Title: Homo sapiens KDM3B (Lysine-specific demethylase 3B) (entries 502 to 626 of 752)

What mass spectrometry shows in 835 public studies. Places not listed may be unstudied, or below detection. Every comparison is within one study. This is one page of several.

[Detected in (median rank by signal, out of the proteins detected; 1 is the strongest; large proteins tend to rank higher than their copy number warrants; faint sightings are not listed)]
* EGI-1 cells [rank 4000 of 5800 (1 study)]
* germinal vesicle oocytes [rank 4200 of 6000 (1 study)]
* 2-cell embryo [rank 4200 of 6100 (1 study)]
* CD8+ CAR-T cells [rank 4400 of 6400 (1 study)]
* microglia [rank 4700 of 7200 (1 study)]
* valve interstitial cells [rank 5000 of 7600 (1 study)]

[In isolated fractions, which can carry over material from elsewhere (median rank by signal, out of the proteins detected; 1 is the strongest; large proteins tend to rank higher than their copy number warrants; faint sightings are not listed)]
* naive pluripotent stem cells, chromatin [rank 320 of 5600 (1 study)]
* fibroblasts, nucleus [rank 470 of 6600 (1 study)]
* fibroblasts, nucleus (Homo sapiens with Murine respirovirus) [rank 530 of 6600 (1 study)]
* HEK293F cells, nucleus [rank 560 of 5100 (1 study)]
* HEK293T cells, gel filtration complex fractions [rank 330 of 1500 (1 study)]
* Huh7 cells, cytoplasm [rank 660 of 5700 (1 study)]
* K562 cells, NP-40-soluble fraction [rank 850 of 5400 (1 study)]
* fibroblasts, cytosol (Homo sapiens with Murine respirovirus) [rank 1200 of 5900 (1 study)]
* fibroblasts, cytosol [rank 1300 of 6100 (1 study)]
* BLaER1 cells, chromatin [rank 1200 of 4800 (1 study)]
* HEK293F cells, cytoplasm [rank 1400 of 5700 (1 study)]

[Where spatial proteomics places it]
* nucleus [NCI-H1568 cells, NCI-H1975 cells, NCI-H2009 cells, NCI-H727 cells, Flp-In 293 cells, U2OS cells, liver, SGBS adipocytes, SGBS preadipocytes, iNeurons]

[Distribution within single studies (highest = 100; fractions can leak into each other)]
* embryoid bodies 100, induced pluripotent stem cells 77, foreskin fibroblasts 38
* embryoid bodies 100, embryonic stem cells 84, foreskin fibroblasts 55
* THP-1 cells 100, OCI-AML3 cells 100, OCI-AML2 cells 95, MOLM-13 cells 94, down to SET-2 cells 14
* induced pluripotent stem cells 100, HUVEC 50, iPSC-derived endothelial cells 49
* HCT116 cells 100, HEK293T cells 86, U2OS cells 50, RPE1 cells 49
* HLE cells 100, HLF cells 79, Hep3B cells 74, Huh7 cells 68, down to PLC/PRF/5 cells 43
* MIA PaCa-2 cells 100, HPAC cells 90, AsPC-1 cells 71, Panc 10.05 cells 63, down to SW1990 cells 29
* HLE cells 100, HLF cells 78, Hep3B cells 74, PH5CM-LTb1 cells 73, down to PLC/PRF/5 cells 43

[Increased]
* doxycycline-induced EWSR1-FLI1 knockdown vs untreated [human A673 Ewing sarcoma cells with doxycycline-inducible EWSR1-FLI1 shRNA]: 1.6× (n=3)
* BT-549 triple-negative breast cancer cells vs non-tumorigenic MCF-10A cells [human BT-549 breast cancer cells vs human MCF-10A breast epithelial cells]: 3.1× (n=9)
* 3D culture vs 2D culture [human C3A hepatocellular carcinoma cells]: 1.8× (n=3)
* primary colorectal cancer tumour vs normal colon tissue [formalin-fixed paraffin-embedded tissue from colorectal cancer patients]: 1.6× (n=16)
* colorectal cancer tumor vs adjacent normal tissue [colon tissue from colorectal cancer patients]: 1.6× (n=45)
* heat shock vs control [crude chromatin fraction of human HEK293 cells]: 3.6× (n=3)
* heat shock followed by recovery vs control [crude chromatin fraction of human HEK293 cells]: 2.8× (n=3)
* HNF4A DNA-binding domain deletion vs wild type, at day 9 [hepatic progenitor cells (day 9 of differentiation) derived from human embryonic stem cells]: 1.5× (n=4)
* HNF4A DNA-binding domain deletion vs wild type, at day 16 [immature hepatocytes (day 16 of differentiation) derived from human embryonic stem cells]: 2× (n=4)
* 50 µM mitragynine (24 h) vs DMSO vehicle [human HT-29 colorectal adenocarcinoma cells]: 1.5× (n=5)
* iPSC 201B7 vs parental dermal fibroblasts [human induced pluripotent stem cells 201B7 vs human dermal fibroblasts HDF1388 in culture]: 5.4× (n=3)
* day 10 of neuronal differentiation vs undifferentiated iPSCs [human KOLF2.1J iPSCs differentiated into neurons in culture]: 2× (n=5)
* day 14 of neuronal differentiation vs undifferentiated iPSCs [human KOLF2.1J iPSCs differentiated into neurons in culture]: 2.4× (n=5)
* day 21 of neuronal differentiation vs undifferentiated iPSCs [human KOLF2.1J iPSCs differentiated into neurons in culture]: 2.8× (n=5)
* day 28 of neuronal differentiation vs undifferentiated iPSCs [human KOLF2.1J iPSCs differentiated into neurons in culture]: 3× (n=5)
* large cell neuroendocrine carcinoma vs adenocarcinoma [early-stage non-small cell lung cancer tumours]: 1.3× (n=10)
* co-culture with neural progenitor cells vs spheroids alone [human MCF-7 breast cancer cells FACS-sorted from 3D spheroids]: 1.4× (n=4)
* MDA-MB-231 triple-negative breast cancer cells vs non-tumorigenic MCF-10A cells [human MDA-MB-231 breast cancer cells vs human MCF-10A breast epithelial cells]: 2× (n=9)
* hypoxia (1% O2, 24 h) vs normoxia (20% O2, 24 h) [primary proximal tubular epithelial cells cultured from human kidney]: 1.3× (n=3)
* day 3 vs day 0 of neuronal induction, 2D culture [human ReNcell neural stem cells differentiated into neurons]: 1.3× (n=2)
* TA shRNA knockdown vs wild type (10 days) [human WaGa Merkel cell carcinoma cells]: 1.6× (n=3)

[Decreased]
* PeS-9 (4 µM, 48 h) vs DMSO vehicle [human 22Rv1 prostate cancer cells]: 2.3× (n=3)
* CR-1-31-B (10 nM, 36 h) vs DMSO [human A375 melanoma cells]: 1.5× (n=4)
* CR-1-31-B (10 nM, 36 h) vs DMSO [BRAF-inhibitor-resistant human A375R melanoma cells selected with PLX4032]: 1.5× (n=4)
* bleomycin (60 ug/mL, 72 h) vs DMSO control [human A549 lung adenocarcinoma cells]: 1.8× (n=5)
* prototypic OROV BeAn infection vs mock [brain organoids derived from human induced pluripotent stem cells]: 2.5× (n=3)
* novel reassortant OROV infection vs mock [brain organoids derived from human induced pluripotent stem cells]: 2.2× (n=3)
* 48 h after BCR stimulation vs before stimulation [primary chronic lymphocytic leukemia B cells from peripheral blood of patients, cultured ex vivo]: 1.8× (n=6)
* cortical organoids (IDMA medium) vs undifferentiated iPSCs [10-week cortical organoids differentiated from human induced pluripotent stem cells vs human induced pluripotent stem cells (UCLiOO017-A-1 line)]: 6.9× (n=3)
* cortical organoids (BrainPhys medium) vs undifferentiated iPSCs [10-week cortical organoids differentiated from human induced pluripotent stem cells vs human induced pluripotent stem cells (UCLiOO017-A-1 line)]: 13× (n=3)
* menadione vs untreated [human DU145 prostate cancer cells]: 1.7× (n=4)
* orthochromatic stage vs polychromatophilic stage [FACS-sorted erythroid cells from in vitro differentiation of human CD34+ hematopoietic stem and progenitor cells]: 1.5× (n=4)
* 5 µM FRB44 vs untreated [patient-derived GNS166 glioma stem cells cultured as adherent neural stem cell cultures]: 2.2× (n=4)
* 5 µM FRB56 vs untreated [patient-derived GNS166 glioma stem cells cultured as adherent neural stem cell cultures]: 2× (n=4)
* YRDC knockdown vs control knockdown, both in high threonine medium [human GSC456 glioblastoma stem cells]: 1.3× (n=4)
* BI03058451 (1 µM, 24 h) vs DMSO [human HEK293 cells]: 1.5× (n=3)
* cycloheximide (100 µg/ml, 24 h) vs DMSO [human HEK293 cells]: 1.6× (n=3)
* CC-885 (1 µM, 24 h) vs DMSO [human HEK293 cells]: 1.4× (n=3)
* MG132 vs DMSO in complete medium [human HEK293T cells]: 1.6× (n=4)
* MG132 vs DMSO in cysteine-free medium [human HEK293T cells]: 1.7× (n=4)
* narciclasine (24 h) vs DMSO [human HMC3 microglial cells]: 2.1× (n=3)
* Torin2 (24 h) vs DMSO [human HMC3 microglial cells]: 2.3× (n=3)
* elesclomol with CuCl2 vs vehicle (DMSO) [human HT-1080 fibrosarcoma cells]: 1.3× (n=3)
* induced hepatocytes vs iPSCs, both control [induced hepatocytes differentiated from human iPSCs in culture vs human induced pluripotent stem cells]: 1.6× (n=5)
* Ngn2-induced neurons (18 days) vs hiPSCs [human hiPSC-derived Ngn2-induced neurons vs human hiPSCs]: 2.2× (n=2)
* day 12 vs day 0 of neuronal differentiation [H9 human embryonic stem cells differentiating into induced neurons by NGN2 induction]: 1.3× (n=2)
* 9 days of differentiation vs undifferentiated iPSCs [human iPSC-derived NGN2-induced glial-free excitatory neurons (igNeurons) differentiated from iPSCs]: 2.2× (n=3)
* day 40 neurons vs undifferentiated iPSCs [human iPSC-derived NGN2-induced glial-free excitatory neurons (igNeurons) differentiated from iPSCs]: 3.9× (n=3)
* day 7 of neuronal induction vs undifferentiated iPSCs [human iPSC-derived cells carrying doxycycline-inducible NGN2, cultured feeder-free]: 1.5× (n=3)
* day 14 of neuronal induction vs undifferentiated iPSCs [human iPSC-derived cells carrying doxycycline-inducible NGN2, cultured feeder-free]: 1.7× (n=3)
* day 60 vs day 5 of maturation, wild type [human iPSC-derived cardiomyocytes]: 1.8× (n=3)
* day 60 vs day 5 of maturation, cTnC D65A mutant [human iPSC-derived cardiomyocytes]: 2.8× (n=3)
* iPSC-derived endothelial cells (day 21) vs undifferentiated iPSCs [human iPSC-derived endothelial cells vs human induced pluripotent stem cells]: 2× (n=3)
* day 5 vs day 0 of doxycycline-induced NGN3 differentiation [human NGN3-inducible iPSC-derived neurons (NGN3m line) differentiated in culture]: 2.1× (n=3)
* day 5 vs day 3 of doxycycline-induced NGN3 differentiation [human NGN3-inducible iPSC-derived neurons (NGN3m line) differentiated in culture]: 1.9× (n=3)
* day 4 of differentiation vs day 0 iPSCs [human Ff-I01 iPSCs differentiated into hepatocyte-like cells in 2D culture]: 2.3× (n=2)
* day 7 of differentiation vs day 0 iPSCs [human Ff-I01 iPSCs differentiated into hepatocyte-like cells in 2D culture]: 1.8× (n=3)
* day 9 of differentiation vs day 0 iPSCs [human Ff-I01 iPSCs differentiated into hepatocyte-like cells in 2D culture]: 1.8× (n=3)
* day 11 of differentiation vs day 0 iPSCs [human Ff-I01 iPSCs differentiated into hepatocyte-like cells in 2D culture]: 2.1× (n=3); this study has 3 more such comparisons
* heat shock (1 h recovery) vs mock shock [NP-40-soluble proteins of human K562 cells]: 1.3× (n=3)
* differentiation day 4 (96 h) vs proliferating myoblasts (day -1) [immortalized human KM155C25 skeletal muscle satellite cells]: 1.3× (n=3)
* compound T (48 h) vs DMSO [human LNCaP cells]: 1.7× (n=3)
* M1 macrophages vs monocytes [monocyte-derived myeloid cells from healthy human blood donors vs monocytes from healthy human blood donors]: 2.2× (n=3)
* M2 macrophages vs monocytes [monocyte-derived myeloid cells from healthy human blood donors vs monocytes from healthy human blood donors]: 3× (n=3)
* FGF2 (24 h) vs control [human MCF-7 breast cancer cells]: 2× (n=3)
* FGF4 (24 h) vs control [human MCF-7 breast cancer cells]: 1.8× (n=3)
* STARD7 shRNA knockdown vs control shRNA [human MCF7 breast cancer cells]: 1.7× (n=3)
* palbociclib (7 days) vs DMSO, in serum-containing medium [human MDA-MB-231 breast cancer cells]: 1.3× (n=2)
* palbociclib (7 days) vs DMSO, serum-free medium for the last 24 h [human MDA-MB-231 breast cancer cells]: 1.3× (n=3)
* actinomycin D (18 h) vs untreated [human MDA-MB-231 breast cancer cells]: 2.1× (n=5)
* TR-57 (150 nM, 48 h) vs DMSO vehicle [human MDA-MB-231 triple-negative breast cancer cells]: 1.7× (n=11)
* 100 nM crenolanib vs DMSO control [human MOLM-14 acute myeloid leukemia cells]: 1.3× (n=3)
* doxycycline-induced CDS2 knockout vs DMSO vehicle [human OMM2.5 uveal melanoma cells expressing Cas9 with a doxycycline-inducible CDS2 sgRNA]: 1.3× (n=3)
* JWJ-01-306 (5 days) vs DMSO [human pancreatic ductal adenocarcinoma cells]: 1.6× (n=3)
* day 59 duct-like organoids vs day 13 pancreatic progenitors [pancreatic cells differentiated in vitro from human embryonic stem cell line HUES8]: 1.4× (n=3)
* PC3 prostate cancer cells vs benign RWPE-1 cells, both in MEM [human PC3 prostate cancer cells vs human RWPE-1 benign prostate epithelial cells]: 1.9× (n=3)
* compound T (48 h) vs DMSO [human PC3 cells]: 1.7× (n=3)
* 12 h after enzymatic dissociation vs undissociated monolayer [human induced pluripotent stem cell-derived retinal pigment epithelium monolayers]: 1.3× (n=3)
* palbociclib 6 days vs 2 days [human RPE1 cells arrested in G1 with palbociclib]: 1.6× (n=3)
* palbociclib alone (enlarged) vs palbociclib plus Torin1 for 6 days [human RPE1 cells arrested in G1 with palbociclib]: 1.3× (n=3)
* 10-fold excess cysteine vs complete medium (24 h) [human SKBR3 cells]: 1.9× (n=3)
* PIK3R2 siRNA vs nonspecific siRNA [human SKOV3 ovarian cancer cells]: 1.5× (n=3)
* PMA-differentiated M0 macrophages vs undifferentiated THP-1 monocytes [PMA-differentiated human THP-1 macrophages vs human THP-1 cells]: 1.5× (n=3)
* DON plus prostratin vs untreated [human U1 promonocytic cells latently infected with HIV-1]: 1.3× (n=3)
* DON vs untreated [human U937 promonocytic cells]: 1.4× (n=3)
* DON plus prostratin vs untreated [human U937 promonocytic cells]: 1.4× (n=3)
* aging vs control [human WI-38 fibroblast cells]: 1.9×

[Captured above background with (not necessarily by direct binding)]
* GFP-USP11(C318S) pull-down vs GFP alone [anti-GFP pull-downs from human 293 cells]: quantified only in USP11 C318S (n=3)
* ARNTL pull-down vs IgG, enzalutamide-resistant 42D cells [RIME pull-downs from human 42D enzalutamide-resistant prostate cancer cells]: 3.3× (n=4)
* N-terminal miniTurbo-SOX10 pull-down vs NLS-miniTurbo control [streptavidin pull-downs of biotinylated proteins from human A375 melanoma cells expressing miniTurbo-tagged SOX10 vs streptavidin pull-downs of biotinylated proteins from human A375 melanoma cells expressing nuclear-localized miniTurbo]: 3.2× (n=3)
* BirA*-TLK2 pull-down vs BirA* alone [streptavidin pull-downs of biotinylated proteins from human AD-293 cells transiently expressing BirA* fusions, grown with biotin]: 2.3× (n=9)
* RAF1 catalytic domain-TurboID vs GFP-TurboID, both serum starved for 20 h [streptavidin pull-downs of biotinylated proteins from human cells with doxycycline-inducible TurboID fusions]: 2.1× (n=3)
* BirA*-GR pull-down vs BirA* alone, both with dexamethasone [BioID streptavidin pull-downs of BirA*-GR from human Flp-In T-REx 293 cells vs streptavidin pull-downs of BirA* control from human Flp-In T-REx 293 cells]: 3.7× (n=2)
* TurboID-PARP7 pull-down vs parental cells without TurboID [streptavidin pull-downs of biotinylated proteins from human HAP1 cells]: 43× (n=3)
* SRBD1-HA pull-down vs parental cells without HA tag [anti-HA pull-downs from formaldehyde-crosslinked human HAP1 cells]: 5.1× (n=4)
* BirA*Flag-tLT330 pull-down vs BirA*Flag alone [streptavidin pull-downs from human HEK293 cells]: 3.6× (n=3)
* anti-CCT3 IP vs mock IgG IP, nuclear fraction [pull-downs from the nuclear fraction of DSP-crosslinked human HEK293-F cells]: quantified only in nucleus CCT3 (n=4)
* BmTyr with Cu labeling vs untransfected [human HEK293T cells, nucleus proximity-labeling samples]: 13× (n=3)
* inactive ARL5A (T30N) bait vs BioID2 alone [NeutrAvidin pull-downs of biotinylated proteins from human HEK293T cells expressing mitochondria-targeted BioID2 fusions]: 2.1× (n=3)